Felis catus RPS4X Small ribosomal subunit protein eS4

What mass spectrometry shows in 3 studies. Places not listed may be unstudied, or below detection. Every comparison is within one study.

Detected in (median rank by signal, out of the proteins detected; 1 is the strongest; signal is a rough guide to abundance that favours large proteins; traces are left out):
- oocytes [#400 of 3200 (1 study)]
- connective tissue [#410 of 1800 (1 study)]
- skeletal muscle [#670 of 2100 (1 study)]
- renal cortex [#1000 of 2600 (1 study)]
- renal medulla [#1200 of 2400 (1 study)]